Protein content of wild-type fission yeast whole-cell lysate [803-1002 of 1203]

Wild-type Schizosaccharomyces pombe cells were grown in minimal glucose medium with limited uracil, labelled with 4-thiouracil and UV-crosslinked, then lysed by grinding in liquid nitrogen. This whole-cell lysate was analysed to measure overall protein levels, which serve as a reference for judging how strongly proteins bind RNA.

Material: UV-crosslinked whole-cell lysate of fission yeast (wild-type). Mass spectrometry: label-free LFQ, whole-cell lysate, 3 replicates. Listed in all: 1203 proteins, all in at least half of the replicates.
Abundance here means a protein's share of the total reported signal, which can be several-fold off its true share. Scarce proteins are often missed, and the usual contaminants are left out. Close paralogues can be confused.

| gene | name | share (ppm) | detected in |
| --- | --- | --- | --- |
| egt2 | Hercynylcysteine sulfoxide lyase | 74 | 3/3 |
| psp3 | Subtilase-type proteinase psp3 | 73 | 3/3 |
| alp11 | Cell polarity protein alp11 | 73 | 3/3 |
| sds22 | Protein phosphatase 1 regulatory subunit SDS22 | 73 | 3/3 |
| ppa2 | Major serine/threonine-protein phosphatase PP2A-2 catalytic subunit | 73 | 3/3 |
| ght5 | High-affinity glucose transporter ght5 | 73 | 3/3 |
| bag102 | BAG family molecular chaperone regulator 1B | 73 | 3/3 |
| ubp14 | Ubiquitin carboxyl-terminal hydrolase 14 | 73 | 3/3 |
| lsm7 | LSM complex subunit lsm7 | 73 | 3/3 |
| gst3 | Glutathione S-transferase 3 | 72 | 3/3 |
| erg2 | C-8 sterol isomerase erg2 | 72 | 3/3 |
| SPBC119.03 | Probable catechol O-methyltransferase 1 | 71 | 3/3 |
| SPAC1F5.03c | Putative oxidoreductase C1F5.03c | 71 | 3/3 |
| fip1 | Plasma membrane iron permease | 71 | 2/3 |
| rpc40 | DNA-directed RNA polymerases I and III subunit RPAC1 | 70 | 3/3 |
| SPAC14C4.04 | Uncharacterized protein C14C4.04 | 70 | 3/3 |
| SPCC830.10 | Inosine triphosphate pyrophosphatase | 70 | 3/3 |
| npc2 | Phosphatidylglycerol/phosphatidylinositol transfer protein | 70 | 3/3 |
| pub1 | E3 ubiquitin-protein ligase pub1 | 70 | 3/3 |
| hsp3106 | Glutathione-independent glyoxalase DJ-1 | 70 | 3/3 |
| qcr7 | Cytochrome b-c1 complex subunit 7 | 69 | 3/3 |
| xpo1 | Exportin-1 | 69 | 3/3 |
| SPBC29A10.16c | Probable cytochrome b5 1 | 68 | 3/3 |
| pex11 | Peroxisomal biogenesis factor 11 | 68 | 3/3 |
| SPAC1F7.10 | Uncharacterized protein C1F7.10 | 68 | 3/3 |
| mef1 | Elongation factor G, mitochondrial | 68 | 3/3 |
| pmt3 | Ubiquitin-like protein pmt3/smt3 | 68 | 3/3 |
| glo2 | Probable hydroxyacylglutathione hydrolase glo2 | 67 | 3/3 |
| SPCC306.02c | PRA1-like protein | 67 | 3/3 |
| lcf2 | Long-chain-fatty-acid--CoA ligase 2 | 66 | 3/3 |
| lsb5 | Protein lsb5 | 66 | 3/3 |
| cox12 | Cytochrome c oxidase subunit 12, mitochondrial | 65 | 3/3 |
| SPAC22E12.18 | Uncharacterized protein C22E12.18 | 65 | 3/3 |
| ofd1 | Prolyl 3,4-dihydroxylase ofd1 | 65 | 3/3 |
| cho2 | Phosphatidylethanolamine N-methyltransferase | 65 | 3/3 |
| SPCC962.01 | Uncharacterized protein C962.01 | 63 | 3/3 |
| gdh2 | Probable NAD-specific glutamate dehydrogenase | 63 | 3/3 |
| SPCC550.11 | Probable importin c550.11 | 63 | 3/3 |
| SPCC1322.09 | Maintenance of telomere capping protein 1 | 62 | 3/3 |
| tup11 | Transcriptional repressor tup11 | 62 | 3/3 |
| SPAC3H8.02 | CRAL-TRIO domain-containing protein C3H8.02 | 62 | 3/3 |
| bqt4 | Bouquet formation protein 4 | 62 | 3/3 |
| ryh1 | GTP-binding protein ryh1 | 62 | 3/3 |
| coq6 | Ubiquinone biosynthesis monooxygenase COQ6, mitochondrial | 62 | 2/3 |
| SPAC9E9.04 | Uncharacterized protein C9E9.04 | 62 | 3/3 |
| rlp7 | Large ribosomal subunit protein uL30A | 61 | 3/3 |
| myo1 | Myosin-1 | 61 | 3/3 |
| arm1 | N-terminal acetyltransferase B complex subunit arm1 | 61 | 3/3 |
| SPBC21C3.12c | Thioredoxin domain-containing protein C21C3.12c | 61 | 3/3 |
| SPBC18E5.01 | Uncharacterized protein C18E5.01 | 61 | 3/3 |
| SPBC8E4.03 | Putative agmatinase 2 | 61 | 3/3 |
| dbp2 | ATP-dependent RNA helicase dbp2 | 60 | 3/3 |
| kap104 | Importin subunit beta-2 | 60 | 3/3 |
| hhp1 | Casein kinase I homolog hhp1 | 60 | 3/3 |
| spt6 | Transcription elongation factor spt6 | 59 | 3/3 |
| sdh2 | Succinate dehydrogenase [ubiquinone] iron-sulfur subunit, mitochondrial | 59 | 3/3 |
| SPAC2E11.15 | Uncharacterized protein UNK4,15 | 58 | 3/3 |
| pab2 | Polyadenylate-binding protein 2 | 58 | 2/3 |
| ght8 | Probable high-affinity hexose transporter ght8, mitochondrial | 58 | 3/3 |
| SPAC1F3.05 | Probable ADP-ribosylation factor-binding protein C1F3.05 | 57 | 3/3 |
| rps1202 | Small ribosomal subunit protein eS12B | 57 | 2/3 |
| rpn3 | Probable 26S proteasome regulatory subunit rpn3 | 57 | 3/3 |
| SPBC21D10.11c | Probable cysteine desulfurase, mitochondrial | 57 | 3/3 |
| tsr1 | Ribosome biogenesis protein tsr1 | 56 | 2/3 |
| SPAC1F8.04c | Uncharacterized protein C1F8.04c | 56 | 3/3 |
| app1 | Protein app1 | 55 | 2/3 |
| tif412 | ATP-dependent RNA helicase fal1 | 55 | 2/3 |
| srp72 | Signal recognition particle subunit srp72 | 55 | 3/3 |
| kes1 | Protein kes1 | 54 | 3/3 |
| spo14 | Membrane glycoprotein spo14 | 54 | 3/3 |
| SPCPB16A4.05c | Uncharacterized urease accessory protein ureG-like | 54 | 3/3 |
| leu1 | 3-isopropylmalate dehydrogenase | 54 | 3/3 |
| fib1 | rRNA 2'-O-methyltransferase fibrillarin | 53 | 3/3 |
| ero11 | ERO1-like protein 1 | 53 | 3/3 |
| SPAC227.10 | Probable prefoldin subunit 2 | 53 | 3/3 |
| dtd1 | D-aminoacyl-tRNA deacylase | 53 | 3/3 |
| kgd1 | 2-oxoglutarate dehydrogenase, mitochondrial | 53 | 3/3 |
| idh2 | Isocitrate dehydrogenase [NAD] subunit 2, mitochondrial | 53 | 2/3 |
| SPCC594.02c | Uncharacterized protein C594.02c | 53 | 3/3 |
| rpl3002 | Large ribosomal subunit protein eL30B | 53 | 3/3 |
| atp20 | ATP synthase subunit g, mitochondrial | 52 | 3/3 |
| nog2 | Nucleolar GTP-binding protein 2 | 52 | 2/3 |
| SPCC1020.07 | Putative uncharacterized hydrolase C1020.07 | 52 | 3/3 |
| sey1 | Protein sey1 | 52 | 3/3 |
| bgs4 | 1,3-beta-glucan synthase component bgs4 | 52 | 3/3 |
| SPAC589.06c | Uncharacterized protein C589.06c | 52 | 2/3 |
| ach1 | Acetyl-CoA hydrolase | 52 | 3/3 |
| dre2 | Fe-S cluster assembly protein dre2 | 52 | 3/3 |
| SPBC8E4.01c | Putative inorganic phosphate transporter C8E4.01c | 51 | 2/3 |
| spn1 | Septin homolog spn1 | 51 | 3/3 |
| dph5 | Diphthine methyl ester synthase | 51 | 3/3 |
| SPCC63.14 | Uncharacterized protein C63.14 | 51 | 3/3 |
| plb3 | Probable lysophospholipase 3 | 50 | 3/3 |
| suc1 | Cyclin-dependent kinases regulatory subunit | 50 | 3/3 |
| tif222 | Translation initiation factor eIF2B subunit beta | 50 | 3/3 |
| SPCC622.14 | Uncharacterized protein C622.14 | 50 | 3/3 |
| SPCC1620.08 | Succinate--CoA ligase [ADP-forming] subunit beta, mitochondrial | 50 | 3/3 |
| SPBC646.07c | Putative enoyl reductase C646.07c | 49 | 2/3 |
| rli1 | Translation initiation factor rli1 | 49 | 3/3 |
| rpl3202 | Large ribosomal subunit protein eL32A | 49 | 2/3 |
| tif225 | Translation initiation factor eIF2B subunit epsilon | 49 | 3/3 |
| cbr1 | NADH-cytochrome b5 reductase 1 | 49 | 3/3 |
| rip1 | Cytochrome b-c1 complex subunit Rieske, mitochondrial | 48 | 2/3 |
| rpp202 | Large ribosomal subunit protein P2B | 48 | 2/3 |
| SPCC4B3.06c | NAD(P)H-dependent FMN reductase C4B3.06c | 48 | 3/3 |
| SPBPB2B2.06c | Uncharacterized protein PB2B2.06c | 47 | 3/3 |
| SPAPB24D3.08c | Zinc-type alcohol dehydrogenase-like protein PB24D3.08c | 47 | 3/3 |
| SPAC3A12.13c | Probable eukaryotic translation initiation factor 3 subunit J | 47 | 3/3 |
| SPBC3D6.06c | Ribose-phosphate pyrophosphokinase 5 | 46 | 3/3 |
| SPCC126.08c | L-type lectin-like domain-containing protein C126.08c | 46 | 3/3 |
| SPBC12C2.11 | Probable glutamine--fructose-6-phosphate aminotransferase [isomerizing] | 46 | 2/3 |
| anp1 | Mannan polymerase II complex anp1 subunit | 46 | 3/3 |
| les1 | Nuclear bridge Ish domain protein les1 | 45 | 3/3 |
| rpa1 | DNA-directed RNA polymerase I subunit rpa1 | 45 | 3/3 |
| tom40 | Probable mitochondrial import receptor subunit tom40 | 45 | 2/3 |
| ght2 | High-affinity glucose transporter ght2 | 45 | 3/3 |
| gsk3 | Protein kinase gsk3 | 45 | 3/3 |
| atp15 | Putative ATP synthase subunit epsilon, mitochondrial | 45 | 2/3 |
| SPBC15D4.09c | Probable cystathionine gamma-synthase | 45 | 3/3 |
| SPAC17A5.13 | GTP cyclohydrolase 1 | 45 | 3/3 |
| mug138 | Putative zinc protease mug138 | 45 | 3/3 |
| rga7 | Probable Rho-GTPase-activating protein 7 | 45 | 3/3 |
| brx1 | Ribosome biogenesis protein brx1 | 45 | 2/3 |
| SPBC19F5.03 | Uncharacterized protein C19F5.03 | 44 | 3/3 |
| rrt2 | Diphthine methyltransferase | 44 | 3/3 |
| slm1 | Cytoskeletal signaling protein slm1 | 44 | 3/3 |
| rga8 | Rho-GTPase-activating protein 8 | 44 | 3/3 |
| amk2 | 5'-AMP-activated protein kinase subunit beta | 43 | 3/3 |
| SPAC26H5.07c | Uncharacterized protein C26H5.07c | 43 | 3/3 |
| SPBC36B7.08c | Putative nucleosome assembly protein C36B7.08c | 43 | 2/3 |
| spe1 | Ornithine decarboxylase | 43 | 2/3 |
| ssd1 | Succinate-semialdehyde dehydrogenase [NADP(+)] 1 | 43 | 3/3 |
| aps1 | Diphosphoinositol polyphosphate phosphohydrolase aps1 | 43 | 3/3 |
| tts1 | Tetra-spanning protein 1 | 42 | 3/3 |
| cdc2 | Cyclin-dependent kinase 1 | 42 | 3/3 |
| SPAC13G6.09 | Uncharacterized protein C13G6.09 | 41 | 3/3 |
| tom20 | Mitochondrial import receptor subunit tom20 | 41 | 2/3 |
| cgs1 | cAMP-dependent protein kinase regulatory subunit | 41 | 3/3 |
| ssr3 | SWI/SNF and RSC complexes subunit ssr3 | 41 | 3/3 |
| pho88 | SRP-independent targeting protein 3 homolog | 41 | 3/3 |
| ppt1 | Serine/threonine-protein phosphatase T | 41 | 3/3 |
| SPCC330.03c | Uncharacterized heme-binding protein C330.03c | 40 | 3/3 |
| prw1 | RbAp48-related WD40 repeat-containing protein prw1 | 40 | 3/3 |
| SPAC31A2.04c | Probable proteasome subunit beta type-4 | 40 | 3/3 |
| cdc42 | Cell division control protein 42 homolog | 40 | 3/3 |
| trm9 | tRNA (carboxymethyluridine(34)-5-O)-methyltransferase | 40 | 3/3 |
| rpl3801 | Large ribosomal subunit protein eL38A | 40 | 2/3 |
| gas5 | 1,3-beta-glucanosyltransferase gas5 | 39 | 3/3 |
| SPBC1711.05 | LisH domain-containing protein C1711.05 | 39 | 3/3 |
| cut15 | Importin subunit alpha-1 | 39 | 3/3 |
| nat1 | N-terminal acetyltransferase A complex subunit nat1 | 39 | 3/3 |
| arc2 | Actin-related protein 2/3 complex subunit 2 | 39 | 3/3 |
| mri1 | Methylthioribose-1-phosphate isomerase | 39 | 2/3 |
| SPBC1711.16 | Uncharacterized WD repeat-containing protein C17D11.16 | 39 | 2/3 |
| sec65 | Signal recognition particle sec65 subunit | 39 | 3/3 |
| skb15 | Shk1 kinase-binding protein 15 | 39 | 2/3 |
| SPBC21H7.03c | Thiamine-repressible acid phosphatase SPBC21H7.03c | 39 | 3/3 |
| ntp1 | Cytosolic neutral trehalase | 38 | 2/3 |
| cox2 | Cytochrome c oxidase subunit 2 | 37 | 3/3 |
| mug161 | CWF19-like protein mug161 | 37 | 3/3 |
| SPBP4H10.12 | UPF0303 protein P4H10.12 | 37 | 2/3 |
| nrd1 | Negative regulator of differentiation 1 | 37 | 3/3 |
| SPAPB24D3.06c | UPF0613 protein PB24D3.06c | 37 | 3/3 |
| ura2 | Probable dihydroorotase | 37 | 3/3 |
| bem46 | Protein bem46 | 37 | 3/3 |
| ogm1 | Dolichyl-phosphate-mannose--protein mannosyltransferase 1 | 37 | 3/3 |
| tom5 | Mitochondrial import receptor subunit tom5 | 36 | 2/3 |
| nup61 | Nucleoporin nup61 | 36 | 3/3 |
| SPBC13E7.08c | Uncharacterized protein C13E7.08c | 36 | 3/3 |
| amt1 | Ammonium transporter 1 | 36 | 3/3 |
| ypt7 | Ypt/Rab-type GTPase ypt7 | 36 | 3/3 |
| ccr1 | NADPH--cytochrome P450 reductase | 36 | 3/3 |
| tfg3 | Transcription initiation factor TFIID subunit 14 | 36 | 3/3 |
| pcd1 | Putative cytidine deaminase | 36 | 2/3 |
| byr3 | Cellular nucleic acid-binding protein homolog | 36 | 3/3 |
| SPBC713.09 | Uncharacterized protein C713.09 | 36 | 3/3 |
| hdd1 | 5'-deoxynucleotidase hdd1 | 35 | 3/3 |
| SPAC25H1.08c | Uncharacterized WD repeat-containing protein C25H1.08c | 35 | 2/3 |
| grx5 | Monothiol glutaredoxin-5, mitochondrial | 35 | 2/3 |
| tif223 | Translation initiation factor eIF2B subunit gamma | 35 | 3/3 |
| ada1 | AMP deaminase | 35 | 3/3 |
| mug134 | mRNA stability protein mug134 | 35 | 2/3 |
| SPBC947.15c | Probable NADH-ubiquinone oxidoreductase C947.15c, mitochondrial | 34 | 3/3 |
| nrf1 | Vacuolar transporter chaperone complex subunit 1 | 34 | 3/3 |
| nhm1 | m7GpppX diphosphatase | 34 | 3/3 |
| btb2 | BTB/POZ domain-containing protein 2 | 34 | 2/3 |
| SPBC1271.07c | Uncharacterized N-acetyltransferase C1271.07c | 34 | 3/3 |
| apl2 | AP-1 complex subunit beta-1 | 34 | 3/3 |
| SPAC4D7.02c | Phosphatidylglycerol phospholipase C | 34 | 2/3 |
| SPBC119.12 | GRIP domain-containing protein C119.12 | 34 | 3/3 |
| cox13 | Cytochrome c oxidase subunit 13, mitochondrial | 34 | 2/3 |
| pir2 | NURS complex subunit pir2 | 34 | 3/3 |
| SPAC2E11.17 | Uncharacterized protein UNK4.17 | 33 | 3/3 |
| tad2 | tRNA-specific adenosine deaminase subunit tad2 | 33 | 3/3 |
| rpn1302 | Proteasomal ubiquitin receptor ADRM1 homolog rpn1302 | 33 | 3/3 |
| SPBC12C2.03c | Uncharacterized FAD-binding protein C12C2.03c | 33 | 3/3 |
| SPAC806.06c | Nicotinamide/nicotinic acid mononucleotide adenylyltransferase | 33 | 2/3 |
| SPAC27D7.02c | GRIP and coiled-coil domain-containing protein C27D7.02c | 33 | 3/3 |
| dlc1 | Dynein light chain Tctex-type | 32 | 2/3 |
| dus3 | tRNA-dihydrouridine(47) synthase [NAD(P)(+)] | 32 | 2/3 |